## Phosphoglycerate kinase (PGK2), Gallus gallus

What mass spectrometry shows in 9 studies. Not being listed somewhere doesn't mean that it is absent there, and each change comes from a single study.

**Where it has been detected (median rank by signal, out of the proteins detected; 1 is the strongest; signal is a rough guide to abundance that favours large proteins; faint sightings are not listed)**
  chondrogenic micromass culture; no. 60 of 5900 (1 study)
  midbrain; no. 66 of 5800 (1 study)
  breast muscle; no. 38 of 840 (2 studies, 16 to 61)
  brain; no. 290 of 6300 (1 study)
  blood plasma; no. 140 of 660 (1 study)
  DT40 cells; no. 390 of 4100 (1 study)

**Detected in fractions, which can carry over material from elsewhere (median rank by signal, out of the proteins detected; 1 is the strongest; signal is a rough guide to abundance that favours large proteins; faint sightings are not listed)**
  DT40 cells, chromatin; no. 680 of 4200 (1 study)

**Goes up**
  day 15 vs day 1 of chondrogenic culture, in chondrogenic micromass cultures from chicken embryonic limb bud chondroprogenitor cells: 2.2-fold (n=3)

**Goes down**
  resilient vs susceptible birds, 48 h after H7N1 HPAIV infection, in blood plasma of Ross 308 broiler chickens: 5.3-fold (n=2)

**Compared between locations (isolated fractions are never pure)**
  migrasomes (collagen) vs cell body, in Gallus gallus embryo cells: 2-fold lower (n=3)
  migrasomes (trypsin) vs cell body, in Gallus gallus embryo cells: 2.2-fold lower (n=2)

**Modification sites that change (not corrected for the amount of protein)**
  S203 phosphorylation (F1NU17): diapause (cold storage at 16 °C for about a week) vs fresh, in chicken embryos (blastoderm): 1.4-fold higher (n=3)